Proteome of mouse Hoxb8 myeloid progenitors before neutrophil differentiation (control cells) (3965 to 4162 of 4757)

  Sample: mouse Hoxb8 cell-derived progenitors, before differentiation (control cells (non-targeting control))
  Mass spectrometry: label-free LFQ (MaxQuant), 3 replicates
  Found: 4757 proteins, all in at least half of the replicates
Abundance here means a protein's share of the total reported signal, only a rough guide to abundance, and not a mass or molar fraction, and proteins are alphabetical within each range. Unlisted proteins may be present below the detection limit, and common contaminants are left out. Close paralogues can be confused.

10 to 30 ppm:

| Gene | Accession | Protein name |
| --- | --- | --- |
| Aasdhppt | Q9CQF6 | L-aminoadipate-semialdehyde dehydrogenase-phosphopantetheinyl transferase |
| Abt1 | Q9QYL7 | Activator of basal transcription 1 |
| Aftph | Q80WT5 | Aftiphilin |
| Agap2 | A0A5F8MPB7 | Arf-GAP with GTPase, ANK repeat and PH domain-containing protein 2 |
| Agfg2 | Q80WC7 | Arf-GAP domain and FG repeat-containing protein 2 |
| Ak6 | Q8VCP8 | Adenylate kinase isoenzyme 6 |
| Anapc10 | Q8K2H6 | Anaphase-promoting complex subunit 10 |
| Angpt1 | O08538 | Angiopoietin-1 |
| Ankrd63 | A2ARS0 | Ankyrin repeat domain-containing protein 63 |
| Ap1g2 | O88512 | AP-1 complex subunit gamma-like 2 |
| Arhgap11a | Q80Y19 | Rho GTPase-activating protein 11A |
| Arhgap21 | Q6DFV3 | Rho GTPase-activating protein 21 |
| Arhgap4 | B1AUX5 | Rho GTPase activating protein 4 |
| Arhgap9 | Q8QZW8 | Rho GTPase activating protein 9 |
| Arid3a | Q62431 | AT-rich interactive domain-containing protein 3A |
| Arid4a | F8VPQ2 | AT-rich interactive domain-containing protein 4A |
| Arl6ip4 | Q9JM93 | ADP-ribosylation factor-like protein 6-interacting protein 4 |
| Armc1 | Q9D7A8 | Armadillo repeat-containing protein 1 |
| Arrdc1 | Q99KN1 | Arrestin domain-containing protein 1 |
| Atad5 | Q4QY64 | ATPase family AAA domain-containing protein 5 |
| Atg16l1 | Q8C0J2 | Autophagy-related protein 16-1 |
| Atg2b | Q80XK6 | Autophagy-related protein 2 homolog B |
| Atg5 | Q99J83 | Autophagy protein 5 |
| Baiap2 | Q8BKX1 | BAR/IMD domain-containing adapter protein 2 |
| Bcl2l11 | O54918 | Bcl-2-like protein 11 |
| Bloc1s1 | O55102 | Biogenesis of lysosome-related organelles complex 1 subunit 1 |
| Brd1 | G5E8P1 | Bromodomain-containing protein 1 |
| Cand2 | Q6ZQ73 | Cullin-associated NEDD8-dissociated protein 2 |
| Cbll1 | Q9JIY2 | E3 ubiquitin-protein ligase Hakai |
| Cbx8 | Q9QXV1 | Chromobox protein homolog 8 |
| Ccdc9 | Q8VC31 | Coiled-coil domain-containing protein 9 |
| Cd151 | O35566 | CD151 antigen |
| Cd2ap | Q9JLQ0 | CD2-associated protein |
| Cdc45 | Q9Z1X9 | Cell division control protein 45 homolog |
| Cdca8 | Q8BHX3 | Borealin |
| Cdk12 | Q14AX6 | Cyclin-dependent kinase 12 |
| Ciz1 | Q3UUV0 | CDKN1A interacting zinc finger protein 1 |
| Clp1 | Q99LI9 | Polyribonucleotide 5'-hydroxyl-kinase Clp1 |
| Clpb | Q60649 | Mitochondrial disaggregase |
| Cltb | Q6IRU5 | Clathrin light chain B |
| Cog1 | Q9Z160 | Conserved oligomeric Golgi complex subunit 1 |
| Cog4 | Q8R1U1 | Conserved oligomeric Golgi complex subunit 4 |
| Coq7 | P97478 | NADPH-dependent 3-demethoxyubiquinone 3-hydroxylase, mitochondrial |
| Cox7a2l | Q61387 | Cytochrome c oxidase subunit 7A2-like, mitochondrial |
| Cpd | O89001 | Carboxypeptidase D |
| Csgalnact2 | Q8C1F4 | Chondroitin sulfate N-acetylgalactosaminyltransferase 2 |
| Ddx55 | Q6ZPL9 | ATP-dependent RNA helicase DDX55 |
| Dhx8 | A2A4P0 | ATP-dependent RNA helicase DHX8 |
| Dlgap4 | B1AZP2 | Disks large-associated protein 4 |
| Dnajc17 | Q91WT4 | DnaJ homolog subfamily C member 17 |
| Dpp7 | Q9ET22 | Dipeptidyl peptidase 2 |
| Dtnbp1 | Q91WZ8 | Dysbindin |
| Dtx3l | Q3UIR3 | E3 ubiquitin-protein ligase DTX3L |
| Dusp12 | Q9D0T2 | Dual specificity protein phosphatase 12 |
| Dyrk1a | Q61214 | Dual specificity tyrosine-phosphorylation-regulated kinase 1A |
| Eif2d | Q61211 | Eukaryotic translation initiation factor 2D |
| Eif4e2 | Q8BMB3 | Eukaryotic translation initiation factor 4E type 2 |
| Eif4enif1 | Q9EST3 | Eukaryotic translation initiation factor 4E transporter |
| Elp5 | Q99L85 | Elongator complex protein 5 |
| Epm2aip1 | Q8VEH5 | EPM2A-interacting protein 1 |
| Esr1 | P19785 | Estrogen receptor |
| Exoc2 | Q9D4H1 | Exocyst complex component 2 |
| Exoc6 | Q8R313 | Exocyst complex component 6 |
| Eya3 | P97480 | Protein phosphatase EYA3 |
| Fahd1 | Q8R0F8 | Oxaloacetate tautomerase FAHD1, mitochondrial |
| Fdft1 | P53798 | Squalene synthase |
| Fntb | Q8K2I1 | Protein farnesyltransferase subunit beta |
| Fpgs | P48760 | Folylpolyglutamate synthase, mitochondrial |
| Frmd8 | Q3UFK8 | FERM domain-containing protein 8 |
| FRRS1 | Q8K385 | Ferric-chelate reductase 1 |
| Gabpb1 | Q00420 | GA-binding protein subunit beta-1 |
| Galnt3 | P70419 | Polypeptide N-acetylgalactosaminyltransferase 3 |
| Gfer | P56213 | FAD-linked sulfhydryl oxidase ALR |
| Gipc1 | Q9Z0G0 | PDZ domain-containing protein GIPC1 |
| Gle1 | Q8R322 | mRNA export factor GLE1 |
| Glipr1 | Q9CWG1 | Glioma pathogenesis-related protein 1 |
| Glmn | Q8BZM1 | Glomulin |
| Gmeb2 | P58929 | Glucocorticoid modulatory element-binding protein 2 |
| Golga4 | Q91VW5 | Golgin subfamily A member 4 |
| Grcc10 | O35127 | Protein C10 |
| Gripap1 | Q8VD04 | GRIP1-associated protein 1 |
| Gstt2 | Q61133 | Glutathione S-transferase theta-2 |
| Hsd17b8 | P50171 | (3R)-3-hydroxyacyl-CoA dehydrogenase |
| Hvcn1 | Q3U2S8 | Voltage-gated hydrogen channel 1 |
| Ing3 | Q8VEK6 | Inhibitor of growth protein 3 |
| Iqsec1 | Q8R0S2 | IQ motif and SEC7 domain-containing protein 1 |
| Irak3 | Q8K4B2 | Interleukin-1 receptor-associated kinase 3 |
| Isg20l2 | Q3U1G5 | Interferon-stimulated 20 kDa exonuclease-like 2 |
| Itsn1 | Q9Z0R4 | Intersectin-1 |
| Jmjd1c | Q69ZK6 | Probable JmjC domain-containing histone demethylation protein 2C |
| Kifbp | Q6ZPU9 | KIF-binding protein |
| Knop1 | Q9Z2Q2 | Lysine-rich nucleolar protein 1 |
| Limk1 | P53668 | LIM domain kinase 1 |
| Mafg | O54790 | Transcription factor MafG |
| Man1b1 | A2AJ15 | Endoplasmic reticulum mannosyl-oligosaccharide 1,2-alpha-mannosidase |
| Man2a2 | Q8BRK9 | Alpha-mannosidase 2x |
| Man2c1 | Q91W89 | Alpha-mannosidase 2C1 |
| Map7d1 | A2AJI0 | MAP7 domain-containing protein 1 |
| Mapk8 | Q91Y86 | Mitogen-activated protein kinase 8 |
| Mars2 | Q499X9 | Methionine--tRNA ligase, mitochondrial |
| Mbd1 | Q9Z2E2 | Methyl-CpG-binding domain protein 1 |
| Mcm3ap | Q9WUU9 | Germinal-center associated nuclear protein |
| Med29 | Q9DB91 | Mediator of RNA polymerase II transcription subunit 29 |
| Mfsd10 | Q9D2V8 | Major facilitator superfamily domain-containing protein 10 |
| Mkrn2 | Q9ERV1 | E3 ubiquitin-protein ligase makorin-2 |
| Mrpl34 | Q99N91 | Large ribosomal subunit protein bL34m |
| Mtmr6 | Q8VE11 | Phosphatidylinositol-3,5-bisphosphate 3-phosphatase MTMR6 |
| Mtr | A6H5Y3 | Methionine synthase |
| Nagk | Q9QZ08 | N-acetyl-D-glucosamine kinase |
| Nat2 | P50295 | Arylamine N-acetyltransferase 2 |
| Nbn | Q9R207 | Nibrin |
| Ncaph2 | Q8BSP2 | Condensin-2 complex subunit H2 |
| Nedd1 | P33215 | Protein NEDD1 |
| Nsl1 | Q8K305 | Kinetochore-associated protein NSL1 homolog |
| Nsmce3 | Q9CPR8 | Non-structural maintenance of chromosomes element 3 homolog |
| Nubpl | Q9CWD8 | Iron-sulfur cluster transfer protein NUBPL |
| Nusap1 | Q9ERH4 | Nucleolar and spindle-associated protein 1 |
| Osbpl9 | A2A8Z1 | Oxysterol-binding protein-related protein 9 |
| P3h1 | Q3V1T4 | Prolyl 3-hydroxylase 1 |
| Pafah1b3 | Q61205 | Platelet-activating factor acetylhydrolase IB subunit alpha1 |
| Parl | Q5XJY4 | Presenilin-associated rhomboid-like protein, mitochondrial |
| Pcf11 | G3X9Z4 | Pre-mRNA cleavage complex 2 protein Pcf11 |
| Pcnt | P48725 | Pericentrin |
| Pdp2 | Q504M2 | [Pyruvate dehydrogenase [acetyl-transferring]]-phosphatase 2, mitochondrial |
| Pex3 | Q9QXY9 | Peroxisomal biogenesis factor 3 |
| Pggt1b | Q8BUY9 | Geranylgeranyl transferase type-1 subunit beta |
| Pgs1 | Q8BHF7 | CDP-diacylglycerol--glycerol-3-phosphate 3-phosphatidyltransferase, mitochondrial |
| Phf8 | Q80TJ7 | Histone lysine demethylase PHF8 |
| Pi16 | Q9ET66 | Peptidase inhibitor 16 |
| Pi4ka | E9Q3L2 | Phosphatidylinositol 4-kinase alpha |
| Pias4 | Q9JM05 | E3 SUMO-protein ligase PIAS4 |
| Pik3c3 | Q6PF93 | Phosphatidylinositol 3-kinase catalytic subunit type 3 |
| Pisd | Q8BSF4 | Phosphatidylserine decarboxylase proenzyme, mitochondrial |
| Plcl2 | Q8K394 | Inactive phospholipase C-like protein 2 |
| Pnisr | A2AJT4 | Arginine/serine-rich protein PNISR |
| Pogz | Q8BZH4 | Pogo transposable element with ZNF domain |
| Polb | Q8K409 | DNA polymerase beta |
| Pou2f1/Pou2f3 | P25425 | POU domain, class 2, transcription factor 1 |
| Prmt7 | Q922X9 | Protein arginine N-methyltransferase 7 |
| Ptk2b | Q9QVP9 | Protein-tyrosine kinase 2-beta |
| Ptprs | B0V2N1 | Receptor-type tyrosine-protein phosphatase S |
| Pus7l | Q8CE46 | Pseudouridylate synthase PUS7L |
| Rad51ap1 | Q8C551 | RAD51-associated protein 1 |
| Rad54l2 | Q99NG0 | Helicase ARIP4 |
| Rb1cc1 | Q9ESK9 | RB1-inducible coiled-coil protein 1 |
| Retreg2 | Q6NS82 | Reticulophagy regulator 2 |
| Ring1 | O35730 | E3 ubiquitin-protein ligase RING1 |
| Riok1 | Q922Q2 | Serine/threonine-protein kinase RIO1 |
| Rngtt | O55236 | mRNA-capping enzyme |
| Rprd2 | Q6NXI6 | Regulation of nuclear pre-mRNA domain-containing protein 2 |
| Rreb1 | Q3UH06 | Ras-responsive element-binding protein 1 |
| Rsbn1l | D3Z0K6 | Round spermatid basic protein 1-like |
| Sap30bp | Q02614 | SAP30-binding protein |
| Sccpdh | Q8R127 | Saccharopine dehydrogenase-like oxidoreductase |
| Sec24d | Q6NXL1 | SEC24 homolog D, COPII coat complex component |
| Serhl | Q9EPB5 | Serine hydrolase-like protein |
| Sfswap | Q3USH5 | Splicing factor, suppressor of white-apricot homolog |
| Sh3glb1 | Q9JK48 | Endophilin-B1 |
| Sirt2 | Q8VDQ8 | NAD-dependent protein deacetylase sirtuin-2 |
| Ska3 | Q8C263 | SKA complex subunit 3 |
| Slc39a6 | Q8C145 | Zinc transporter ZIP6 |
| Smad4 | P97471 | Mothers against decapentaplegic homolog 4 |
| Smarcal1 | Q8BJL0 | SWI/SNF-related matrix-associated actin-dependent regulator of chromatin subfamily A-like protein 1 |
| Stk3 | Q9JI10 | Serine/threonine-protein kinase 3 |
| Sun1 | Q9D666 | SUN domain-containing protein 1 |
| Taf4 | A0A2I3BPN6 | TATA-box binding protein associated factor 4 |
| Taf6l | Q8R2K4 | TAF6-like RNA polymerase II p300/CBP-associated factor-associated factor 65 kDa subunit 6L |
| Tal1 | P22091 | T-cell acute lymphocytic leukemia protein 1 homolog |
| Tamm41 | Q3TUH1 | Phosphatidate cytidylyltransferase, mitochondrial |
| Tbc1d2b | Q3U0J8 | TBC1 domain family member 2B |
| Tcf25 | Q8R3L2 | Ribosome quality control complex subunit TCF25 |
| Terf2 | O35144 | Telomeric repeat-binding factor 2 |
| Tmem181a | Q3U3W2 | Transmembrane protein 181A |
| Tmem41b | Q8K1A5 | Transmembrane protein 41B |
| Tprkb | Q8QZZ7 | EKC/KEOPS complex subunit Tprkb |
| Trim12c | D3Z3L3 | Tripartite motif-containing 12C |
| Tsc2 | Q61037 | Tuberin |
| Tubb6 | Q922F4 | Tubulin beta-6 chain |
| Unc119b | Q8C4B4 | Protein unc-119 homolog B |
| Urb2 | E9Q7L1 | URB2 ribosome biogenesis 2 homolog (S. cerevisiae) |
| Vars2 | Q3U2A8 | Valine--tRNA ligase, mitochondrial |
| Vezf1 | Q5SXC4 | Vascular endothelial zinc finger 1 |
| Vps13a | Q5H8C4 | Intermembrane lipid transfer protein VPS13A |
| Vps41 | Q5KU39 | Vacuolar protein sorting-associated protein 41 homolog |
| Vps4a | Q8VEJ9 | Vacuolar protein sorting-associated protein 4A |
| Vps52 | Q8C754 | Vacuolar protein sorting-associated protein 52 homolog |
| Vrk2 | Q8BN21 | Serine/threonine-protein kinase VRK2 |
| Wdr76 | A6PWY4 | WD repeat-containing protein 76 |
| Xpnpep3 | B7ZMP1 | Xaa-Pro aminopeptidase 3 |
| Xpo6 | Q924Z6 | Exportin-6 |
| Ypel5 | P62700 | Protein yippee-like 5 |
| Yrdc | Q3U5F4 | Threonylcarbamoyl-AMP synthase |
| Zdhhc20 | Q5Y5T1 | Palmitoyltransferase ZDHHC20 |
| Zfand2b | Q91X58 | AN1-type zinc finger protein 2B |
| Zfand6 | Q9DCH6 | AN1-type zinc finger protein 6 |
| Zgpat | Q8VDM1 | Zinc finger CCCH-type with G patch domain-containing protein |
| Znf706 | Q9D115 | Zinc finger protein 706 |
| Zzef1 | Q5SSH7 | Zinc finger ZZ-type and EF-hand domain-containing protein 1 |